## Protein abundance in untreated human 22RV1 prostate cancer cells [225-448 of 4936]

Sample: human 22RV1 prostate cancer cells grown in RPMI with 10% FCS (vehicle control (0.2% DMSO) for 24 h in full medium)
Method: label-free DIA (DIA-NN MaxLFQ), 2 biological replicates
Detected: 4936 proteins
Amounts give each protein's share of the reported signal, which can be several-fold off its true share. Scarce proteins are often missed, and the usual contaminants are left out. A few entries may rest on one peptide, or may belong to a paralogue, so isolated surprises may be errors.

| symbol | description | abundance (ppm) |
| --- | --- | --- |
| CFL1 | Cofilin-1 | 660 |
| SNRPC | U1 small nuclear ribonucleoprotein C | 650 |
| NAPA | Alpha-soluble NSF attachment protein | 650 |
| RPS14 | Small ribosomal subunit protein uS11 | 650 |
| CLIC4 | Chloride intracellular channel protein 4 | 650 |
| DDX5 | Probable ATP-dependent RNA helicase DDX5 | 650 |
| EEF1D | Elongation factor 1-delta | 650 |
| GGCT | Gamma-glutamylcyclotransferase | 640 |
| RAB1B | Ras-related protein Rab-1B | 640 |
| RPS5 | Small ribosomal subunit protein uS7 | 630 |
| CDC42 | Cell division control protein 42 homolog | 630 |
| HSPA1A/HSPA1B | Heat shock 70 kDa protein 1A | 630 |
| SSBP1 | Single-stranded DNA-binding protein, mitochondrial | 630 |
| AIMP1 | Aminoacyl tRNA synthase complex-interacting multifunctional protein 1 | 630 |
| RAN | GTP-binding nuclear protein Ran | 630 |
| TXNDC12 | Thioredoxin domain-containing protein 12 | 620 |
| PQBP1 | Polyglutamine-binding protein 1 | 620 |
| RPL17 | Large ribosomal subunit protein uL22 | 610 |
| RPL29 | Large ribosomal subunit protein eL29 | 610 |
| RPL7A | Large ribosomal subunit protein eL8 | 600 |
| RBM8A | RNA-binding protein 8A | 600 |
| TUBB6 | Tubulin beta-6 chain | 600 |
| GPKOW | G-patch domain and KOW motifs-containing protein | 600 |
| ARG1 | Arginase-1 | 590 |
| HEXB | Beta-hexosaminidase subunit beta | 590 |
| HSP90AB1 | Heat shock protein HSP 90-beta | 590 |
| PAICS | Bifunctional phosphoribosylaminoimidazole carboxylase/phosphoribosylaminoimidazole succinocarboxamide synthetase | 590 |
| HSP90AA1 | Heat shock protein HSP 90-alpha | 590 |
| CLINT1 | Clathrin interactor 1 | 590 |
| BRI3BP | BRI3-binding protein | 590 |
| PRDX5 | Peroxiredoxin-5, mitochondrial | 590 |
| CALM1/CALM2/CALM3 | Calmodulin-1 | 580 |
| HNRNPF | Heterogeneous nuclear ribonucleoprotein F | 580 |
| PSMD9 | 26S proteasome non-ATPase regulatory subunit 9 | 570 |
| HAX1 | HCLS1-associated protein X-1 | 570 |
| ETFA | Electron transfer flavoprotein subunit alpha, mitochondrial | 570 |
| MDH1 | Malate dehydrogenase, cytoplasmic | 570 |
| SEC61B | Protein transport protein Sec61 subunit beta | 570 |
| AZGP1 | Zinc-alpha-2-glycoprotein | 570 |
| AK4 | Adenylate kinase 4, mitochondrial | 560 |
| HMGB3 | High mobility group protein B3 | 560 |
| PSME2 | Proteasome activator complex subunit 2 | 560 |
| MRPL11 | Large ribosomal subunit protein uL11m | 560 |
| UBQLN2 | Ubiquilin-2 | 560 |
| SNRPA | U1 small nuclear ribonucleoprotein A | 560 |
| S100P | Protein S100-P | 560 |
| AK1 | Adenylate kinase isoenzyme 1 | 560 |
| PTBP1 | Polypyrimidine tract-binding protein 1 | 560 |
| APOE | Apolipoprotein E | 550 |
| RPL22 | Large ribosomal subunit protein eL22 | 550 |
| ECI1 | Enoyl-CoA delta isomerase 1, mitochondrial | 550 |
| MTDH | Protein LYRIC | 550 |
| API5 | Apoptosis inhibitor 5 | 550 |
| HMGN2 | Non-histone chromosomal protein HMG-17 | 550 |
| PSMC3 | 26S proteasome regulatory subunit 6A | 550 |
| COX6C | Cytochrome c oxidase subunit 6C | 550 |
| PPA2 | Inorganic pyrophosphatase 2, mitochondrial | 550 |
| COL6A2 | Collagen alpha-2(VI) chain | 540 |
| PDIA6 | Protein disulfide-isomerase A6 | 540 |
| ARHGDIA | Rho GDP-dissociation inhibitor 1 | 540 |
| SNRPB/SNRPN | Small nuclear ribonucleoprotein-associated proteins B and B' | 540 |
| SARNP | SAP domain-containing ribonucleoprotein | 540 |
| VIM | Vimentin | 540 |
| HNRNPM | Heterogeneous nuclear ribonucleoprotein M | 540 |
| NAP1L1 | Nucleosome assembly protein 1-like 1 | 540 |
| TSPYL2 | Testis-specific Y-encoded-like protein 2 | 540 |
| LMNA | Prelamin-A/C | 530 |
| BTF3L4 | Transcription factor BTF3 homolog 4 | 530 |
| RPL38 | Large ribosomal subunit protein eL38 | 530 |
| CBX3 | Chromobox protein homolog 3 | 530 |
| SLC25A3 | Solute carrier family 25 member 3 | 530 |
| RPLP1 | Large ribosomal subunit protein P1 | 530 |
| FKBP3 | Peptidyl-prolyl cis-trans isomerase FKBP3 | 520 |
| GANAB | Neutral alpha-glucosidase AB | 520 |
| PABPC1 | Polyadenylate-binding protein 1 | 520 |
| CISD2 | CDGSH iron-sulfur domain-containing protein 2 | 520 |
| KPNA2 | Importin subunit alpha-1 | 520 |
| GNS | N-acetylglucosamine-6-sulfatase | 520 |
| RTRAF | RNA transcription, translation and transport factor protein | 520 |
| S100A6 | Protein S100-A6 | 510 |
| CSNK2B | Casein kinase II subunit beta | 510 |
| NONO | Non-POU domain-containing octamer-binding protein | 510 |
| HNRNPU | Heterogeneous nuclear ribonucleoprotein U | 510 |
| ANXA7 | Annexin A7 | 510 |
| TXNDC17 | Thioredoxin domain-containing protein 17 | 510 |
| PSME3 | Proteasome activator complex subunit 3 | 510 |
| TWF2 | Twinfilin-2 | 510 |
| RPL31 | Large ribosomal subunit protein eL31 | 510 |
| XIRP1 | Xin actin-binding repeat-containing protein 1 | 510 |
| GATD3 | Glutamine amidotransferase-like class 1 domain-containing protein 3, mitochondrial | 510 |
| FAM98B | Protein FAM98B | 510 |
| CBR1 | Carbonyl reductase [NADPH] 1 | 500 |
| ABHD11 | sn-1-specific diacylglycerol lipase ABHD11 | 500 |
| SPR | Sepiapterin reductase | 490 |
| FAM3C | Protein FAM3C | 490 |
| CCT4 | T-complex protein 1 subunit delta | 490 |
| SFXN1 | Sideroflexin-1 | 490 |
| FDFT1 | Squalene synthase | 490 |
| HPRT1 | Hypoxanthine-guanine phosphoribosyltransferase | 480 |
| TOMM22 | Mitochondrial import receptor subunit TOM22 homolog | 480 |
| TCEA1 | Transcription elongation factor A protein 1 | 480 |
| RPS3 | Small ribosomal subunit protein uS3 | 480 |
| RECQL | ATP-dependent DNA helicase Q1 | 480 |
| GLS2 | Glutaminase liver isoform, mitochondrial | 480 |
| KPNB1 | Importin subunit beta-1 | 470 |
| HIBADH | 3-hydroxyisobutyrate dehydrogenase, mitochondrial | 470 |
| SNRPA1 | U2 small nuclear ribonucleoprotein A' | 470 |
| PSMA7 | Proteasome subunit alpha type-7 | 470 |
| TADA2B | Transcriptional adapter 2-beta | 470 |
| CACYBP | Calcyclin-binding protein | 460 |
| MUCL1 | Mucin-like protein 1 | 460 |
| PGRMC1 | Membrane-associated progesterone receptor component 1 | 460 |
| ERP44 | Endoplasmic reticulum resident protein 44 | 460 |
| ETFB | Electron transfer flavoprotein subunit beta | 450 |
| ELP5 | Elongator complex protein 5 | 450 |
| PA2G4 | Proliferation-associated protein 2G4 | 450 |
| NUP50 | Nuclear pore complex protein Nup50 | 450 |
| UBE2T | Ubiquitin-conjugating enzyme E2 T | 450 |
| CIRBP | Cold-inducible RNA-binding protein | 450 |
| RPA2 | Replication protein A 32 kDa subunit | 450 |
| NASP | Nuclear autoantigenic sperm protein | 450 |
| VAMP8 | Vesicle-associated membrane protein 8 | 450 |
| PGD | 6-phosphogluconate dehydrogenase, decarboxylating | 450 |
| CAPZB | F-actin-capping protein subunit beta | 440 |
| PCBD1 | Pterin-4-alpha-carbinolamine dehydratase | 440 |
| JPT1 | Jupiter microtubule associated homolog 1 | 440 |
| TPM1 | Tropomyosin alpha-1 chain | 440 |
| EIF4A1 | Eukaryotic initiation factor 4A-I | 430 |
| RPL11 | Large ribosomal subunit protein uL5 | 430 |
| P4HB | Protein disulfide-isomerase | 430 |
| FKBP10 | Peptidyl-prolyl cis-trans isomerase FKBP10 | 430 |
| RAC1 | Ras-related C3 botulinum toxin substrate 1 | 430 |
| TUBG1 | Tubulin gamma-1 chain | 430 |
| RACK1 | Small ribosomal subunit protein RACK1 | 430 |
| LMAN2 | Vesicular integral-membrane protein VIP36 | 430 |
| SET | Protein SET | 430 |
| MTHFD1 | C-1-tetrahydrofolate synthase, cytoplasmic | 430 |
| UQCRFS1 | Cytochrome b-c1 complex subunit Rieske, mitochondrial | 430 |
| OCIAD1 | OCIA domain-containing protein 1 | 430 |
| ECHS1 | Enoyl-CoA hydratase, mitochondrial | 420 |
| S100A2 | Protein S100-A2 | 420 |
| PLS3 | Plastin-3 | 420 |
| EIF3J | Eukaryotic translation initiation factor 3 subunit J | 420 |
| CBX5 | Chromobox protein homolog 5 | 420 |
| ZNF207 | BUB3-interacting and GLEBS motif-containing protein ZNF207 | 420 |
| TOMM20 | Mitochondrial import receptor subunit TOM20 homolog | 420 |
| PAFAH1B2 | Platelet-activating factor acetylhydrolase IB subunit alpha2 | 420 |
| CLTA | Clathrin light chain A | 420 |
| UBE2V1 | Ubiquitin-conjugating enzyme E2 variant 1 | 420 |
| NSFL1C | NSFL1 cofactor p47 | 420 |
| GOT2 | Aspartate aminotransferase, mitochondrial | 420 |
| UBA1 | Ubiquitin-like modifier-activating enzyme 1 | 410 |
| SF1 | Splicing factor 1 | 410 |
| COMT | Catechol O-methyltransferase | 410 |
| SCO1 | Protein SCO1 homolog, mitochondrial | 410 |
| CALR | Calreticulin | 410 |
| PSMD7 | 26S proteasome non-ATPase regulatory subunit 7 | 410 |
| RPS13 | Small ribosomal subunit protein uS15 | 410 |
| PARP1 | Poly [ADP-ribose] polymerase 1 | 410 |
| MARCKSL1 | MARCKS-related protein | 400 |
| PPP2R1A | Serine/threonine-protein phosphatase 2A 65 kDa regulatory subunit A alpha isoform | 400 |
| VCL | Vinculin | 400 |
| SUMF2 | Inactive C-alpha-formylglycine-generating enzyme 2 | 400 |
| UBE2L3 | Ubiquitin-conjugating enzyme E2 L3 | 400 |
| PSMD4 | 26S proteasome non-ATPase regulatory subunit 4 | 400 |
| RPS10 | Small ribosomal subunit protein eS10 | 390 |
| TRAP1 | Heat shock protein 75 kDa, mitochondrial | 390 |
| CMPK1 | UMP-CMP kinase | 390 |
| CIAPIN1 | Anamorsin | 390 |
| RPL5 | Large ribosomal subunit protein uL18 | 390 |
| UQCRC1 | Cytochrome b-c1 complex subunit 1, mitochondrial | 390 |
| XRCC6 | X-ray repair cross-complementing protein 6 | 390 |
| CNN3 | Calponin-3 | 390 |
| MAGEA4 | Melanoma-associated antigen 4 | 390 |
| CCT8 | T-complex protein 1 subunit theta | 390 |
| ARPC5 | Actin-related protein 2/3 complex subunit 5 | 390 |
| ORMDL2 | ORM1-like protein 2 | 390 |
| MPST | 3-mercaptopyruvate sulfurtransferase | 390 |
| HNRNPA3 | Heterogeneous nuclear ribonucleoprotein A3 | 380 |
| BPTF | Nucleosome-remodeling factor subunit BPTF | 380 |
| MAPRE1 | Microtubule-associated protein RP/EB family member 1 | 380 |
| MIF | Macrophage migration inhibitory factor | 380 |
| PMVK | Phosphomevalonate kinase | 380 |
| BAG6 | Large proline-rich protein BAG6 | 380 |
| HLA-A | HLA class I histocompatibility antigen, A alpha chain | 380 |
| ALCAM | CD166 antigen | 380 |
| CLNS1A | Methylosome subunit pICln | 380 |
| DUT | Deoxyuridine 5'-triphosphate nucleotidohydrolase, mitochondrial | 380 |
| CLPP | ATP-dependent Clp protease proteolytic subunit, mitochondrial | 370 |
| KDM5C | Lysine-specific demethylase 5C | 370 |
| LYPLA1 | Acyl-protein thioesterase 1 | 370 |
| SCP2 | Sterol carrier protein 2 | 370 |
| CD46 | Membrane cofactor protein | 370 |
| ESD | S-formylglutathione hydrolase | 370 |
| PLIN3 | Perilipin-3 | 370 |
| PDIA4 | Protein disulfide-isomerase A4 | 370 |
| ACAT2 | Acetyl-CoA acetyltransferase, cytosolic | 370 |
| ALDH3A2 | Aldehyde dehydrogenase family 3 member A2 | 370 |
| ISG15 | Ubiquitin-like protein ISG15 | 370 |
| COX5B | Cytochrome c oxidase subunit 5B, mitochondrial | 370 |
| SERPING1 | Plasma protease C1 inhibitor | 370 |
| DHFR | Dihydrofolate reductase | 370 |
| IPO5 | Importin-5 | 370 |
| VAPB | Vesicle-associated membrane protein-associated protein B/C | 370 |
| ATP6V1E1 | V-type proton ATPase subunit E 1 | 360 |
| SUB1 | Activated RNA polymerase II transcriptional coactivator p15 | 360 |
| MPDZ | Multiple PDZ domain protein | 360 |
| DIABLO | Diablo IAP-binding mitochondrial protein | 360 |
| RPS7 | Small ribosomal subunit protein eS7 | 360 |
| RPL22L1 | Ribosomal protein eL22-like | 360 |
| CTNND1 | Catenin delta-1 | 360 |
| NDUFA5 | NADH dehydrogenase [ubiquinone] 1 alpha subcomplex subunit 5 | 360 |
| FASN | Fatty acid synthase | 360 |
| LAMP2 | Lysosome-associated membrane glycoprotein 2 | 360 |
| ITGB6 | Integrin beta-6 | 360 |
| SDHB | Succinate dehydrogenase [ubiquinone] iron-sulfur subunit, mitochondrial | 360 |
| RPL8 | Large ribosomal subunit protein uL2 | 360 |
| PSMD8 | 26S proteasome non-ATPase regulatory subunit 8 | 360 |
| CDV3 | Protein CDV3 homolog | 350 |
| ATP5PD | ATP synthase peripheral stalk subunit d, mitochondrial | 350 |
| GSTK1 | Glutathione S-transferase kappa 1 | 350 |
| ARF1 | ADP-ribosylation factor 1 | 350 |
| SH3GL1 | Endophilin-A2 | 350 |
| BLVRB | Flavin reductase (NADPH) | 350 |